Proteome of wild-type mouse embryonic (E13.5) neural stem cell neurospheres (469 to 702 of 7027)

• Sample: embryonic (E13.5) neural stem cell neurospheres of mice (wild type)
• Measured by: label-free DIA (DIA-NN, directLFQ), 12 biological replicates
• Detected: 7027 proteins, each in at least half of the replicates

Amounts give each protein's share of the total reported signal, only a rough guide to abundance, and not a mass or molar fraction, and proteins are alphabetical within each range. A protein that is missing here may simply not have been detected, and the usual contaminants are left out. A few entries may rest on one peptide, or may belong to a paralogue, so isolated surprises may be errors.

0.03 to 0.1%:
• Abat, 4-aminobutyrate aminotransferase, mitochondrial
• Abcd3, ATP-binding cassette sub-family D member 3
• Abce1, ATP-binding cassette sub-family E member 1
• Acads, Short-chain specific acyl-CoA dehydrogenase, mitochondrial
• Acss2, Acetyl-coenzyme A synthetase, cytoplasmic
• Actr3, Actin-related protein 3
• Agl, Glycogen debranching enzyme
• Akap12, A-kinase anchor protein 12
• Aldh2, Aldehyde dehydrogenase, mitochondrial
• Aldh7a1, Alpha-aminoadipic semialdehyde dehydrogenase
• Anxa5, Annexin A5
• Ap1b1/Ap2b1, AP-1 complex subunit beta-1
• Ap2a2, AP-2 complex subunit alpha-2
• Apex1, DNA repair nuclease/redox regulator APEX1
• Api5, Apoptosis inhibitor 5
• Asph, Aspartyl/asparaginyl beta-hydroxylase
• Atp6v1b2, V-type proton ATPase subunit B, brain isoform
• Bclaf1, Bcl-2-associated transcription factor 1
• Capn2, Calpain-2 catalytic subunit
• Caprin1, Caprin-1
• Capza1, F-actin-capping protein subunit alpha-1
• Capza2, F-actin-capping protein subunit alpha-2
• Cbx3, Chromobox protein homolog 3
• Cbx5, Chromobox protein homolog 5
• Ccdc88a, Girdin
• Cdc42, Cell division control protein 42 homolog
• Cdc5l, Cell division cycle 5-like protein
• Ckap4, Cytoskeleton-associated protein 4
• Cntn1, Contactin-1
• Cops2, COP9 signalosome complex subunit 2
• Cox6c, Cytochrome c oxidase subunit 6C
• Crmp1, Dihydropyrimidinase-related protein 1
• Csde1, Cold shock domain-containing protein E1
• Cttn, Src substrate cortactin
• Ddx39a/Ddx39b, ATP-dependent RNA helicase DDX39A
• Ddx39b, Spliceosome RNA helicase Ddx39b
• Ddx6, Probable ATP-dependent RNA helicase DDX6
• Dnaja1, DnaJ homolog subfamily A member 1
• Dnm1l, Dynamin-1-like protein
• Dnmt1, DNA (cytosine-5)-methyltransferase 1
• Dstn, Destrin
• Dync1i2, Cytoplasmic dynein 1 intermediate chain 2
• Dync1li1, Cytoplasmic dynein 1 light intermediate chain 1
• Echs1, Enoyl-CoA hydratase, mitochondrial
• Ecpas, Proteasome adapter and scaffold protein ECM29
• Eif2s1, Eukaryotic translation initiation factor 2 subunit 1
• Eif3i, Eukaryotic translation initiation factor 3 subunit I
• Eif4g2, Eukaryotic translation initiation factor 4 gamma 2
• Erp44, Endoplasmic reticulum resident protein 44
• Esd, S-formylglutathione hydrolase
• Etfb, Electron transfer flavoprotein subunit beta
• FAM120A, Constitutive coactivator of PPAR-gamma-like protein 1
• Fdps, Farnesyl pyrophosphate synthase
• Fermt2, Fermitin family homolog 2
• Fubp3, Far upstream element (FUSE) binding protein 3
• G3bp1, Ras GTPase-activating protein-binding protein 1
• Gldc, Glycine dehydrogenase (decarboxylating), mitochondrial
• Glrx3, Glutaredoxin-3
• Gna12/Gna13, Guanine nucleotide-binding protein subunit alpha-12
• Gstp1, Glutathione S-transferase P 1
• H1-0, Histone H1.0
• H1-3, Histone H1.3
• Hadh, Hydroxyacyl-coenzyme A dehydrogenase, mitochondrial
• Hcfc1, Host cell factor 1
• Hmgb3, High mobility group protein B3
• Hsd17b12, Very-long-chain 3-oxoacyl-CoA reductase
• Huwe1, E3 ubiquitin-protein ligase HUWE1
• Iars2, Isoleucine--tRNA ligase, mitochondrial
• Ilf2, Interleukin enhancer-binding factor 2
• Ipo7, Importin-7
• Itga6, Integrin alpha-6
• Itgav, Integrin alpha-V
• Lmnb2, Lamin-B2
• Macroh2a2/Macroh2a1, Core histone macro-H2A.2
• Mapk1, Mitogen-activated protein kinase 1
• Mat2a, S-adenosylmethionine synthase isoform type-2
• Mcm2, DNA replication licensing factor MCM2
• Mcm3, DNA replication licensing factor MCM3
• Mcm4, DNA replication licensing factor MCM4
• Me1, NADP-dependent malic enzyme
• Mfge8, Lactadherin
• Mki67, Proliferation marker protein Ki-67
• Mpst, 3-mercaptopyruvate sulfurtransferase
• Mtap, S-methyl-5'-thioadenosine phosphorylase
• Mthfd1l, Monofunctional C1-tetrahydrofolate synthase, mitochondrial
• Naa15, N-alpha-acetyltransferase 15, NatA auxiliary subunit
• Naca, Nascent polypeptide-associated complex subunit alpha, muscle-specific form
• Nap1l4, Nucleosome assembly protein 1-like 4
• Nasp, Nuclear autoantigenic sperm protein
• Nckap1, Nck-associated protein 1
• Ndufa10, NADH dehydrogenase [ubiquinone] 1 alpha subcomplex subunit 10, mitochondrial
• Ndufs2, NADH dehydrogenase [ubiquinone] iron-sulfur protein 2, mitochondrial
• Nop56, Nucleolar protein 56
• Nudc, Nuclear migration protein nudC
• Numa1, Nuclear mitotic apparatus protein 1
• Nup93, Nuclear pore complex protein Nup93
• Ola1, Obg-like ATPase 1
• Opa1, Dynamin-like GTPase OPA1, mitochondrial
• Pafah1b1, Platelet-activating factor acetylhydrolase IB subunit beta
• Pak2, Serine/threonine-protein kinase PAK 2
• Papss1, Bifunctional 3'-phosphoadenosine 5'-phosphosulfate synthase 1
• Pcca, Propionyl-CoA carboxylase alpha chain, mitochondrial
• Pdlim5, PDZ and LIM domain protein 5
• Pds5b, Sister chromatid cohesion protein PDS5 homolog B
• Pfkl, ATP-dependent 6-phosphofructokinase, liver type
• Pfkm, ATP-dependent 6-phosphofructokinase, muscle type
• Pfn2, Profilin-2
• Pitrm1, Presequence protease, mitochondrial
• Por, NADPH--cytochrome P450 reductase
• Prmt1, Protein arginine N-methyltransferase 1
• Psap, Prosaposin
• Psma3, Proteasome subunit alpha type-3
• Psma5, Proteasome subunit alpha type-5
• Psma6, Proteasome subunit alpha type-6
• Psma7, Proteasome subunit alpha type-7
• Psmd13, 26S proteasome non-ATPase regulatory subunit 13
• Psmd3, 26S proteasome non-ATPase regulatory subunit 3
• Ptbp2, Polypyrimidine tract-binding protein 2
• Pycr2, Pyrroline-5-carboxylate reductase 2
• Rab10, Ras-related protein Rab-10
• Rab14, Ras-related protein Rab-14
• Rab6a/Rab6b, Ras-related protein Rab-6A
• Ranbp2, E3 SUMO-protein ligase RanBP2
• Rap1a/Rap1b, Ras-related protein Rap-1A
• Rbm14, RNA-binding protein 14
• Rpl15, Large ribosomal subunit protein eL15
• Rpl18a, Large ribosomal subunit protein eL20
• Rpl22, Large ribosomal subunit protein eL22
• Rpl23a, Large ribosomal subunit protein uL23
• Rpl24, Large ribosomal subunit protein eL24
• Rpl28, Large ribosomal subunit protein eL28
• Rpl31, Large ribosomal subunit protein eL31
• Rpl32, Large ribosomal subunit protein eL32
• Rps15, Small ribosomal subunit protein uS19
• Rps15a, Small ribosomal subunit protein uS8
• Rps17, Small ribosomal subunit protein eS17
• Rps23, Small ribosomal subunit protein uS12
• Rps24, Small ribosomal subunit protein eS24
• Rps28, Small ribosomal subunit protein eS28
• Rpsa, Small ribosomal subunit protein uS2
• Rrm1, Ribonucleoside-diphosphate reductase large subunit
• Rtn1, Reticulon-1
• Ruvbl1, RuvB-like 1
• Sae1, SUMO-activating enzyme subunit 1
• Scp2, Sterol carrier protein 2
• Sesn2, Sestrin-2
• Set, Protein SET
• Sf3a1, Splicing factor 3A subunit 1
• Sf3b3, Splicing factor 3B subunit 3
• Sfxn1, Sideroflexin-1
• Sfxn5, Sideroflexin-5
• Slc25a11, Mitochondrial 2-oxoglutarate/malate carrier protein
• Slc25a12, Electrogenic aspartate/glutamate antiporter SLC25A12, mitochondrial
• Smarca5, SWI/SNF-related matrix-associated actin-dependent regulator of chromatin subfamily A member 5
• Smc1a, Structural maintenance of chromosomes protein 1A
• Smchd1, Structural maintenance of chromosomes flexible hinge domain-containing protein 1
• Sod1, Superoxide dismutase [Cu-Zn]
• Srsf1, Serine/arginine-rich splicing factor 1
• Srsf2, Serine/arginine-rich splicing factor 2
• Ssrp1, FACT complex subunit SSRP1
• Stat3, Signal transducer and activator of transcription 3
• Strap, Serine-threonine kinase receptor-associated protein
• Strn, Striatin
• Tagln2, Transgelin-2
• Tjp1, Tight junction protein 1
• Tomm70, Mitochondrial import receptor subunit TOM70
• Tpp2, Tripeptidyl-peptidase 2
• Tpr, Nucleoprotein TPR
• Tpt1, Translationally-controlled tumor protein
• Tubb4a, Tubulin beta-4A chain
• U2af2, Splicing factor U2AF 65 kDa subunit
• Uba2, SUMO-activating enzyme subunit 2
• Ube2l3, Ubiquitin-conjugating enzyme E2 L3
• Ubr4, E3 ubiquitin-protein ligase UBR4
• Ugp2, UTP--glucose-1-phosphate uridylyltransferase
• Upf1, Regulator of nonsense transcripts 1
• Vcl, Vinculin
• Ywhab, 14-3-3 protein beta/alpha

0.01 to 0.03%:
• Abcf1, ATP-binding cassette sub-family F member 1
• Abcf2, ATP-binding cassette sub-family F member 2
• Acad9, Complex I assembly factor ACAD9, mitochondrial
• Ahcyl1, S-adenosylhomocysteine hydrolase-like protein 1
• Ankrd17, Ankyrin repeat domain-containing protein 17
• Ap2a1, AP-2 complex subunit alpha-1
• Apoe, Apolipoprotein E
• Asns, Asparagine synthetase [glutamine-hydrolyzing]
• Atp6v1e1, V-type proton ATPase subunit E 1
• Ccar1, Cell division cycle and apoptosis regulator protein 1
• Ccar2, Cell cycle and apoptosis regulator protein 2
• Clasp2, CLIP-associating protein 2
• Clic4, Chloride intracellular channel protein 4
• Cndp2, Cytosolic non-specific dipeptidase
• Cnot1, CCR4-NOT transcription complex subunit 1
• Copg1, Coatomer subunit gamma-1
• Ctnnd1, Catenin delta-1
• Ctsb, Cathepsin B
• Dock7, Dedicator of cytokinesis protein 7
• Eif2a, Eukaryotic translation initiation factor 2A
• Eif2s2, Eukaryotic translation initiation factor 2 subunit 2
• Eif2s3x/Eif2s3y, Eukaryotic translation initiation factor 2 subunit 3, X-linked
• Eif3e, Eukaryotic translation initiation factor 3 subunit E
• Eif4a3, Eukaryotic initiation factor 4A-III
• Eif5b, Eukaryotic translation initiation factor 5B
• Epb41l2, Band 4.1-like protein 2
• Fam120c, Constitutive coactivator of PPAR-gamma-like protein 2
• Glg1, Golgi apparatus protein 1
• Idh3g, Isocitrate dehydrogenase [NAD] subunit gamma 1, mitochondrial
• Ipo9, Importin-9
• Myo18a, Unconventional myosin-XVIIIa
• Nup155, Nuclear pore complex protein Nup155
• Plxnb2, Plexin-B2
• Ppp1ca/Ppp1cb/Ppp1cc, Serine/threonine-protein phosphatase PP1-alpha catalytic subunit
• Prpf19, Pre-mRNA-processing factor 19
• Prps2, Ribose-phosphate pyrophosphokinase 2
• Psma2, Proteasome subunit alpha type-2
• Psma4, Proteasome subunit alpha type-4
• Ptprz1, Receptor-type tyrosine-protein phosphatase zeta
• Rpl35, Large ribosomal subunit protein uL29
• Ruvbl2, RuvB-like 2
• Sart3, Spliceosome associated factor 3, U4/U6 recycling protein
• Scyl2, SCY1-like protein 2
• Sgpl1, Sphingosine-1-phosphate lyase 1
• Snrpd2, Small nuclear ribonucleoprotein Sm D2
• Snrpd3, Small nuclear ribonucleoprotein Sm D3
• Sod2, Superoxide dismutase [Mn], mitochondrial
• Srgap2, SLIT-ROBO Rho GTPase-activating protein 2
• Srsf5, Serine/arginine-rich splicing factor 5
• Tars1, Threonine--tRNA ligase 1, cytoplasmic
• Tecr, Very-long-chain enoyl-CoA reductase
• Tfrc, Transferrin receptor protein 1
• Thop1, Thimet oligopeptidase
• Tnpo1, Transportin-1
• Ube2v1/Ube2v2, Ubiquitin-conjugating enzyme E2 variant 1
• Uqcrfs1, Cytochrome b-c1 complex subunit Rieske, mitochondrial